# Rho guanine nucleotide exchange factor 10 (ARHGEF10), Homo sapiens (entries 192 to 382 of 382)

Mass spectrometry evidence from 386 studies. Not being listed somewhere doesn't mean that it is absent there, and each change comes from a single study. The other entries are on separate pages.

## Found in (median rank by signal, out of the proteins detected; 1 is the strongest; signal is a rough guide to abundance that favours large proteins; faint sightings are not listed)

NCI-H660 cells: no. 4800 of 9500 (1 study)
sperm: no. 3500 of 5000 (1 study)
SK-MEL-147 cells: no. 4400 of 8000 (1 study)
RCC4 cells: no. 4000 of 6300 (1 study)
differentiated neural progenitor cells: no. 3900 of 5900 (1 study)
pericytes: no. 4000 of 6500 (1 study)
myocardium: no. 3900 of 6000 (1 study)
HAP1 cells: no. 4300 of 7200 (5 studies, 3400 to 5800)
NCI-H1975 cells: no. 4500 of 7900 (1 study)
MCF7 and T47D cells: no. 4400 of 7400 (1 study)
HEK293 cells: no. 4500 of 7700 (16 studies, middle half 4200 to 4800)
pluripotent stem cells: no. 3900 of 5600 (1 study)
1321N1 cells: no. 5400 of 11000 (1 study)
OCI-AML5 cells: no. 4000 of 5900 (1 study)
THP-1 cells: no. 4200 of 6500 (2 studies, 3900 to 4500)
BLM cells: no. 4600 of 7700 (1 study)
DKFZ-BT40 cells: no. 3900 of 5600 (1 study)
HEK293T cells: no. 4500 of 7400 (9 studies, middle half 3800 to 4900)
MFM223 and MDA-MB-231 cells: no. 4400 of 6900 (1 study)
MCF7 cells: no. 4500 of 7400 (8 studies, middle half 4500 to 4700)
A431 cells: no. 4700 of 7900 (1 study)
SW480 cells: no. 4700 of 7900 (5 studies, 3000 to 5900)
pericytes (Homo sapiens with Severe acute respiratory syndrome coronavirus 2): no. 4300 of 6500 (1 study)
pericytes (Homo sapiens with Human immunodeficiency virus 1 with Severe acute respiratory syndrome coronavirus 2): no. 4300 of 6500 (1 study)
PANC-1 cells: no. 4700 of 7800 (3 studies, 2500 to 5500)
melanoma cells: no. 4600 of 7400 (1 study)
OV81.2 cells: no. 4500 of 7200 (1 study)
retinal pigment epithelium: no. 4500 of 7100 (1 study)
T47D cells: no. 4300 of 6200 (2 studies, 3700 to 4800)
valve interstitial cells: no. 4700 of 7600 (1 study)
A673 cells: no. 4300 of 6300 (1 study)
proximal tubular epithelial cells: no. 4400 of 6400 (1 study)
LNCaP AI cells: no. 4500 of 6700 (1 study)
Ewing sarcoma cells: no. 4700 of 7300 (1 study)
SK-MEL-2 cells: no. 4500 of 6600 (1 study)
U-87 MG cells: no. 4900 of 7900 (2 studies)
SaOS-2 cells: no. 4700 of 7000 (1 study)
SH-SY5Y cells: no. 5400 of 9400 (4 studies, 4000 to 5900)
H441 cells: no. 4900 of 7700 (2 studies, 4800 to 5100)
hESC-derived organoids: no. 4900 of 7200 (1 study)
BE(2)-C cells: no. 5000 of 7400 (1 study)
IMR-90 cells: no. 5000 of 7500 (1 study)
Flp-In T-REx 293 cells: no. 5300 of 8300 (1 study)
cultured cancer cells: no. 5300 of 8300 (1 study)
MEG-01 cells: no. 5000 of 7300 (2 studies)
22Rv1 cells: no. 5000 of 7300 (1 study)
LS1034 cells: no. 5200 of 7900 (1 study)
induced neurons: no. 5200 of 7600 (3 studies, 4300 to 5500)
SW620 cells: no. 5300 of 7900 (1 study)
HEK293 Flp-In cells: no. 5600 of 8400 (1 study)
PSN1 cells: no. 5800 of 8900 (1 study)
ovarian tumor: no. 6100 of 8900 (1 study)
prostate cancer cells: no. 6400 of 9600 (1 study)

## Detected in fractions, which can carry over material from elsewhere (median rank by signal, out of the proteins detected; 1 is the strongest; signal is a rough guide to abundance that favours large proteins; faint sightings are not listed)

fibroblasts, cytosol: no. 560 of 6100 (1 study)
fibroblasts, cytosol (Homo sapiens with Murine respirovirus): no. 600 of 5900 (1 study)
SU-DHL-5 cells, chromatin: no. 650 of 3400 (1 study)
fibroblasts, organelles (Homo sapiens with Murine respirovirus): no. 1800 of 6700 (1 study)
fibroblasts, organelles: no. 1900 of 6700 (1 study)

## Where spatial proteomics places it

cytosol: U2OS cells, NCI-H727 cells, Flp-In 293 cells, HEK293 cells, SGBS preadipocytes, A549 cells

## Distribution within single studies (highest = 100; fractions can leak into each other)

thyroid cancer cells 100, pleura cancer cell lines 58, soft tissue cancer cell lines 54, kidney cancer cell lines 53, down to liver cancer cell lines 14
BT-549 cells 100, MCF7 cells 36, HCC1187 cells 34, LCC2 cells 32, down to SK-BR-3 cells 17
CAL-51 cells 100, HCC1143 cells 71, HCC38 cells 64, SUM149PT cells 64, down to HCC1419 cells 52
BT-549 cells 100, MDA-MB-231 cells 77, SUM185PE cells 52, HCC1937 cells 51, down to HCC2157 cells 44
foreskin fibroblasts 100, induced pluripotent stem cells 87, embryoid bodies 51
induced pluripotent stem cells 100, RKO cells 47, HT-29 cells 10
HAL-01 cells 100, 697 cells 100, NALM-16 cells 92, RCH-ACV cells 82, down to COG-LL-394h cells 8
COR-L24 cells 100, KYSE-270 cells 71, TT cells 4, SU.86.86 cells 3
RPE1 cells 100, HCT116 cells 75, U2OS cells 40, HEK293T cells 26
LPS141 cells 100, NCI-H2030 cells 63, SK-MEL-147 cells 47, NCI-H1975 cells 46, down to K562 cells 8
Panc 10.05 cells 100, SW1990 cells 85, AsPC-1 cells 42, PANC-1 cells 24, down to HPAC cells 18
GAMG cells 100, A549 cells 99, Jurkat cells 38, K562 cells 38, down to HepG2 cells 3
fractions of neural stem cells: cytosol 100, whole 81, nucleus 30
BT-549 cells 100, MDA-MB-231 cells 30, MCF10A cells 29

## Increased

thalidomide-degrader-resistant vs parental [human A1847 ovarian cancer cells]: 1.5-fold (n=4)
doxycycline-induced EWSR1-FLI1 knockdown vs untreated [human A673 Ewing sarcoma cells with doxycycline-inducible EWSR1-FLI1 shRNA]: 1.5-fold (n=3)
osteogenic induction for 14 days vs growth medium (day 0), control shRNA cells [human ASC/TERT1 adipose-derived mesenchymal stem cells carrying a control shRNA vector]: 1.7-fold (n=3)
BT-549 triple-negative breast cancer cells vs non-tumorigenic MCF-10A cells [human BT-549 breast cancer cells vs human MCF-10A breast epithelial cells]: 3.5-fold (n=9)
TGFB1 (10 ng/mL, 48 h) vs untreated [human HCCLM3 hepatocellular carcinoma cells]: 1.8-fold (n=3)
TSPAN2 overexpression vs CD63 overexpression [extracellular vesicles from human HEK-293T cells]: 1.8-fold (n=3)
TIMMDC1 knockout vs wild type [human HEK293T cells]: 1.6-fold (n=3)
HNF4A DNA-binding domain deletion vs wild type, at day 16 [immature hepatocytes (day 16 of differentiation) derived from human embryonic stem cells]: 2.1-fold (n=4)
PSTK knockout vs wild type, both treated with BSO [human HT-1080 cells]: 1.5-fold (n=5)
day 60 vs day 5 of maturation, cTnC D65A mutant [human iPSC-derived cardiomyocytes]: 4.9-fold (n=3)
imatinib-resistant ImR vs parental K562, both drug-free [human K562 chronic myeloid leukemia cells and their imatinib-resistant derivative ImR]: 1.3-fold (n=4)
TGF-β1 (10 days) vs untreated [human MCF10A cells]: 1.5-fold (n=2)
FBL siRNA vs control siRNA (72 h) [human MDA-MB-231 breast cancer cells]: 1.7-fold (n=5)
day 10 vs day 1 of differentiation, without IGF1 [primary human myotubes differentiated in culture from skeletal muscle myoblasts in serum-free medium]: 2.5-fold (n=4)
day 10 vs day 1 of differentiation, with IGF1 [primary human myotubes differentiated in culture from skeletal muscle myoblasts in serum-free medium]: 1.7-fold (n=4)
48 h after enzymatic dissociation vs undissociated monolayer [human induced pluripotent stem cell-derived retinal pigment epithelium monolayers]: 1.9-fold (n=3)
palbociclib alone (enlarged) vs palbociclib plus Torin1 for 6 days [human RPE1 cells arrested in G1 with palbociclib]: 1.3-fold (n=3)
early-onset Alzheimer's disease vs age-matched cognitively unimpaired younger controls [post-mortem middle temporal lobe grey matter from human donors]: 2.1-fold (n=11)
late-onset Alzheimer's disease vs age-matched cognitively unimpaired older controls [post-mortem middle temporal lobe grey matter from human donors]: 1.7-fold (n=31)
MVA infection with cytosine arabinoside (12 h) vs mock-infected (12 h) [PMA-differentiated human THP-1 macrophages]: 1.4-fold (n=2)

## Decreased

BRAF-inhibitor-resistant A375R vs parental A375, both DMSO-treated [BRAF-inhibitor-resistant human A375R melanoma cells selected with PLX4032 vs human A375 melanoma cells]: 1.5-fold (n=4)
cortical organoids (IDMA medium) vs undifferentiated iPSCs [10-week cortical organoids differentiated from human induced pluripotent stem cells vs human induced pluripotent stem cells (UCLiOO017-A-1 line)]: quantified only in iPSC (n=3)
rosiglitazone vs solvent control [adipocytes differentiated in culture from stromal vascular fraction cells of human subcutaneous adipose tissue]: 2.1-fold (n=7)
embryoid bodies vs iPSCs [embryoid bodies differentiated from human hi12 iPSCs vs human hi12 induced pluripotent stem cells]: 1.7-fold (n=3)
embryoid body differentiation vs undifferentiated stem cells [embryoid bodies differentiated from human HS980 embryonic stem cells vs human HS980 embryonic stem cells]: 1.4-fold (n=3)
indisulam (24 h) vs DMSO [human HCT116 cells]: 1.7-fold (n=6)
chronic heat stress 39 °C for 1 day vs 37 °C, Hsp90β knockout [human HEK293T cells]: 1.6-fold (n=3)
NDUFA8 knockout vs wild type [human HEK293T cells]: 2-fold (n=3)
DMAG-17 (3 days) vs untreated [proliferative early-passage human IMR90 lung fibroblasts]: 2-fold (n=3)
induced hepatocytes vs iPSCs, both control [induced hepatocytes differentiated from human iPSCs in culture vs human induced pluripotent stem cells]: 1.9-fold (n=5)
Ngn2-induced neurons (18 days) vs hiPSCs [human hiPSC-derived Ngn2-induced neurons vs human hiPSCs]: 3.9-fold (n=2)
day 2 vs day 0 of neuronal differentiation [H9 human embryonic stem cells differentiating into induced neurons by NGN2 induction]: 1.5-fold (n=2)
day 4 vs day 0 of neuronal differentiation [H9 human embryonic stem cells differentiating into induced neurons by NGN2 induction]: 2.4-fold (n=2)
day 6 vs day 0 of neuronal differentiation [H9 human embryonic stem cells differentiating into induced neurons by NGN2 induction]: 2.6-fold (n=2)
day 8 vs day 0 of neuronal differentiation [H9 human embryonic stem cells differentiating into induced neurons by NGN2 induction]: 3.1-fold (n=2); this study has 2 more such comparisons
day 7 of neuronal induction vs undifferentiated iPSCs [human iPSC-derived cells carrying doxycycline-inducible NGN2, cultured feeder-free]: 3.1-fold (n=3)
day 14 of neuronal induction vs undifferentiated iPSCs [human iPSC-derived cells carrying doxycycline-inducible NGN2, cultured feeder-free]: 3-fold (n=3)
iPSC 201B7 vs parental dermal fibroblasts [human induced pluripotent stem cells 201B7 vs human dermal fibroblasts HDF1388 in culture]: 2.4-fold (n=3)
TNFα and IL-1β stimulation (14 days) vs unstimulated [small extracellular vesicles from the supernatant of human iPSC-derived astrocytes]: 3.5-fold (n=5)
day 3 of neuronal differentiation vs undifferentiated iPSCs [human KOLF2.1J iPSCs differentiated into neurons in culture]: 2.6-fold (n=5)
day 7 of neuronal differentiation vs undifferentiated iPSCs [human KOLF2.1J iPSCs differentiated into neurons in culture]: 8.6-fold (n=5)
day 10 of neuronal differentiation vs undifferentiated iPSCs [human KOLF2.1J iPSCs differentiated into neurons in culture]: 7-fold (n=5)
day 14 of neuronal differentiation vs undifferentiated iPSCs [human KOLF2.1J iPSCs differentiated into neurons in culture]: 12-fold (n=5); this study has 2 more such comparisons
day 5 vs day 0 of doxycycline-induced NGN3 differentiation [human NGN3-inducible iPSC-derived neurons (NGN3m line) differentiated in culture]: quantified only in Day 0 (n=3)
day 5 vs day 3 of doxycycline-induced NGN3 differentiation [human NGN3-inducible iPSC-derived neurons (NGN3m line) differentiated in culture]: quantified only in Day 3 (n=3)
day 7 of differentiation vs day 0 iPSCs [human Ff-I01 iPSCs differentiated into hepatocyte-like cells in 2D culture]: 3.2-fold (n=3)
day 9 of differentiation vs day 0 iPSCs [human Ff-I01 iPSCs differentiated into hepatocyte-like cells in 2D culture]: 2.9-fold (n=3)
day 11 of differentiation vs day 0 iPSCs [human Ff-I01 iPSCs differentiated into hepatocyte-like cells in 2D culture]: 2.2-fold (n=3)
day 13 of differentiation vs day 0 iPSCs [human Ff-I01 iPSCs differentiated into hepatocyte-like cells in 2D culture]: 1.5-fold (n=3); this study has 2 more such comparisons
lung tumor vs normal tumor-adjacent tissue [lung tissue of non-small cell lung cancer patients]: 1.8-fold (n=25)
tamoxifen-resistant (TAMR) vs parental, both serum-starved and unstimulated [human MCF7 breast cancer cells]: 1.6-fold (n=3)
tamoxifen-resistant (TAMR) cells with 4-hydroxytamoxifen vs parental cells in normal medium [human MCF7 breast cancer cells]: 2-fold (n=3)
long-term estrogen deprivation vs parental regular medium [human MCF7 breast cancer cells]: 1.6-fold (n=3)
CD44 siRNA knockdown vs control [human MDA-MB-231 breast cancer cells]: 1.4-fold (n=3)
doxycycline-induced EWSR1-FLI1 knockdown vs untreated [human MHH-ES-1 Ewing sarcoma cells with doxycycline-inducible EWSR1-FLI1 shRNA]: 1.8-fold (n=3)
5 uM brequinar (7 days) vs DMSO [human PaTu-8902 pancreatic cancer cells]: 1.4-fold (n=3)
day 8 vs day 0 of neuronal induction, 2D culture [human ReNcell neural stem cells differentiated into neurons]: 1.4-fold (n=2)
day 18 vs day 0 of neuronal induction, 2D culture [human ReNcell neural stem cells differentiated into neurons]: 1.3-fold (n=2)
rosiglitazone vs DMSO (4 days) [in vitro differentiated human SGBS adipocytes]: 1.6-fold (n=4)
10 µM TBBPS vs DMSO (4 days) [in vitro differentiated human SGBS adipocytes]: 1.7-fold (n=4)
10 µM TCBPS vs DMSO (4 days) [in vitro differentiated human SGBS adipocytes]: 1.5-fold (n=4)
rosiglitazone vs DMSO (8 days) [in vitro differentiated human SGBS adipocytes]: 2.1-fold (n=3); this study has 2 more such comparisons
differentiation for 10 days vs undifferentiated, wild type [human SH-SY5Y neuroblastoma cells]: 1.8-fold (n=3)
doxycycline-induced EWSR1-FLI1 knockdown vs untreated [human SK-ES-1 Ewing sarcoma cells with doxycycline-inducible EWSR1-FLI1 shRNA]: 1.7-fold (n=3)
day 60 vs day 40 [intact dorsal forebrain-enriched telencephalic organoids grown from human H9 embryonic stem cells]: 1.4-fold (n=3)
2% DMSO vs N2B27 medium without DMSO [human naive pluripotent stem cells differentiated in 2D culture toward trophectoderm]: 1.6-fold
CPSF6 knockdown vs non-silencing control, both at 37 °C [human U-2 OS osteosarcoma cells]: 1.5-fold (n=4)

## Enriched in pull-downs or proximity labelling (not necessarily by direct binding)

FLAG-SPSB1 pull-down vs empty vector pull-down [anti-FLAG pull-downs from human 293FT cells]: quantified only in SPSB1 bait (n=4)
FLAG-PLIN5 pull-down vs FLAG-β-Gal pull-down [anti-FLAG pull-downs from human AC16 cardiomyocytes]: 2.8-fold (n=3)
His-VAPA pull-down vs His-GFP alone [His-tag pull-downs from cultured human cells]: 2.1-fold (n=4)
Kir2.1 Δ314-315 mutant BioID vs transmembrane control BioID [BirA*-FLAG bait BioID streptavidin pull-downs from human Flp-In T-REx 293 cells]: quantified only in Kir2.1 mutant (n=3)
FLAG-TOM20 pull-down vs control pull-down [anti-FLAG pull-downs of mitochondria from human HEK293 Flp-In T-REx cells]: 2.3-fold (n=4)
BirA*-LSD1 pull-down vs BirA*-NLS [streptavidin pull-downs from human HEK293T cells transiently expressing BirA* fusion proteins]: quantified only in LSD1 bait (n=3)
BirA*-PHF21A pull-down vs BirA*-NLS [streptavidin pull-downs from human HEK293T cells transiently expressing BirA* fusion proteins]: quantified only in PHF21A bait (n=3)
GFP-TRIB3 C-terminal deletion pull-down vs GFP alone [anti-GFP pull-downs from human HEK293T cells transiently expressing GFP-fusion proteins]: quantified only in TRIB3 dC (n=3)
PSMA4-BirA* pull-down vs BirA* alone [streptavidin pull-downs from human HEK293T (Flp-In T-REx 293) cells with tetracycline-induced expression of the biotin ligase BirA*, grown with biotin]: 2.4-fold (n=4)
PSMC2-BirA* pull-down vs BirA* alone [streptavidin pull-downs from human HEK293T (Flp-In T-REx 293) cells with tetracycline-induced expression of the biotin ligase BirA*, grown with biotin]: 4.4-fold (n=4)
EPHA2-BirA*-FLAG BioID vs YFP-BirA*-FLAG control [streptavidin pull-downs from human HEK293 T-REx cells expressing BirA*-FLAG fusions, induced with tetracycline and treated with biotin]: 8-fold (n=3)
TYK2-TurboID vs TurboID-GFP-NES, no IFN-α2 [streptavidin pull-downs of biotinylated proteins from human MRC-5/hTERT lung fibroblasts expressing TurboID fusions]: 31-fold (n=3)
TYK2-TurboID vs TurboID-GFP-NES, both with IFN-α2 for 20 min [streptavidin pull-downs of biotinylated proteins from human MRC-5/hTERT lung fibroblasts expressing TurboID fusions]: 16-fold (n=3)
TYK2-TurboID vs TurboID-GFP-NES, both with IFN-α2 for 120 min [streptavidin pull-downs of biotinylated proteins from human MRC-5/hTERT lung fibroblasts expressing TurboID fusions]: 29-fold (n=3)

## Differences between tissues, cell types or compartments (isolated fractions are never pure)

immortalized HCMEC/D3 cells vs primary HBMVEC [Homo sapiens]: 1.9-fold lower (n=3)
hepatic stellate cells vs hepatocytes [Homo sapiens]: quantified only in Stellate cells (n=3)
HT-29 cells vs iPSCs [Homo sapiens]: 9.7-fold lower (n=3)
nucleus vs whole cell input [human neural stem cells]: 2.8-fold lower (n=4)
nucleus vs cytosol [human neural stem cells]: 3.4-fold lower (n=4)
RKO cells vs iPSCs [Homo sapiens]: 2.1-fold lower (n=3)
whole adipose tissue vs stromal vascular fraction [Homo sapiens]: 1.5-fold lower (n=7)

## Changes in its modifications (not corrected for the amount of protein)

K619 acetylation (O15013): MS-275 (3 µM, 24 h) vs untreated [human HAP1 cells]: 1.4-fold higher (n=3)
K619 acetylation (O15013): HDAC3 knockout with catalytically inactive HDAC3 vs wild type [human HAP1 cells]: 1.3-fold lower (n=3)
S1232 phosphorylation (O15013): vvDD-IL2 vaccinia virus infection vs mock [human PANC-1 pancreatic carcinoma cells]: 1.6-fold lower (n=4)
S1283 phosphorylation (O15013): Salmonella infection for 2 h vs 30 min [human HCT116 cells]: 1.6-fold higher (n=3)
S1284 phosphorylation (O15013): 2 µM rosiglitazone vs solvent control [differentiated human SGBS adipocytes at day 12]: 3.9-fold lower (n=4)
S1284 phosphorylation (O15013): differentiated adipocytes (solvent) vs preadipocytes [differentiated human SGBS adipocytes at day 12 vs human SGBS preadipocytes]: 2.5-fold higher (n=4)
S1285 phosphorylation (O15013): cisplatin for 24 h vs untreated, V5-CT45 cells [human OVCAR5 ovarian cancer cells]: 3.3-fold higher (n=4)
S1285 phosphorylation (O15013): 2 µM rosiglitazone vs solvent control [differentiated human SGBS adipocytes at day 12]: 3.9-fold lower (n=4)
S1285 phosphorylation (O15013): differentiated adipocytes (solvent) vs preadipocytes [differentiated human SGBS adipocytes at day 12 vs human SGBS preadipocytes]: 2.7-fold higher (n=4)
S1287 phosphorylation (O15013): 10% serum (10 min) vs untreated [human HaCaT cells]: 1.7-fold lower (n=4)
S1287 phosphorylation (O15013): doxycycline-induced KRAS G12D vs vehicle [human iPSC-derived alveolar epithelial type 2 cells carrying doxycycline-inducible KRAS G12D]: 1.6-fold lower (n=4)
S1287 phosphorylation (O15013): 2 µM rosiglitazone vs solvent control [differentiated human SGBS adipocytes at day 12]: 4.2-fold lower (n=4)
S1287 phosphorylation (O15013): differentiated adipocytes (solvent) vs preadipocytes [differentiated human SGBS adipocytes at day 12 vs human SGBS preadipocytes]: 2.3-fold higher (n=4)
S379 phosphorylation (O15013): SARS-CoV-2 infection (24 h) vs mock [human A549-ACE2 cells]: 1.6-fold higher (n=3)
S379 phosphorylation (O15013): CRP-XL (10 µg/ml, 5 min) vs resting [washed blood platelets from healthy adult volunteers]: 2.2-fold higher (n=5)
S379 phosphorylation (O15013): 10% serum (10 min) vs untreated [human BT-474 cells]: 1.8-fold lower (n=4)
S379 phosphorylation (O15013): Salmonella infection (30 min) vs uninfected [human HCT116 cells]: 2.3-fold higher (n=3)
S379 phosphorylation (O15013): Salmonella infection (2 h) vs uninfected [human HCT116 cells]: 2.2-fold higher (n=3)
S379 phosphorylation (O15013): monkeypox virus infection (24 h) vs mock [human foreskin fibroblast HFF-1 cells]: 1.8-fold higher (n=5)
S379 phosphorylation (O15013): calcium ionophore-derived EVs (30 min) vs PBS [human HMEC-1 microvascular endothelial cells]: 1.7-fold higher (n=3)
S379 phosphorylation (O15013): cisplatin for 24 h vs untreated, V5-CT45 cells [human OVCAR5 ovarian cancer cells]: 3.5-fold lower (n=4)
S379 phosphorylation (O15013): vvDD-IL2 vaccinia virus infection vs mock [human PANC-1 pancreatic carcinoma cells]: 1.4-fold higher (n=4)
S379 phosphorylation (O15013): DYRK1A(WT)-SFB overexpression vs parental [human RPE-1 retinal pigment epithelial cells]: 1.4-fold lower (n=4)
S379 phosphorylation (O15013): kinase-dead DYRK1A(K188R)-SFB vs wild-type DYRK1A-SFB overexpression [human RPE-1 retinal pigment epithelial cells]: 1.6-fold higher (n=4)
S379 phosphorylation (O15013): differentiated adipocytes (solvent) vs preadipocytes [differentiated human SGBS adipocytes at day 12 vs human SGBS preadipocytes]: 3.7-fold higher (n=4)
S379 phosphorylation (O15013): LB-100 (4 µM, 12 h) vs untreated [human SW-480 colorectal adenocarcinoma cells]: 2.7-fold higher (n=4)
S509 phosphorylation (O15013): 4 days vs 0 min of differentiation [human pluripotent stem cells differentiating into cerebral organoids]: 1.4-fold higher (n=4)
S59 phosphorylation (O15013): DYRK1B-SFB overexpression (doxycycline, 36 h) vs DYRK1B control line [human RPE1 epithelial cells]: 1.4-fold higher (n=2)
T409 phosphorylation (O15013): 10% serum (10 min) vs untreated [human cardiac myocytes (HCM) in culture]: 4.8-fold higher (n=4)
T409 phosphorylation (O15013): 10% serum (10 min) vs untreated [human ML-1 cells]: 35-fold higher (n=4)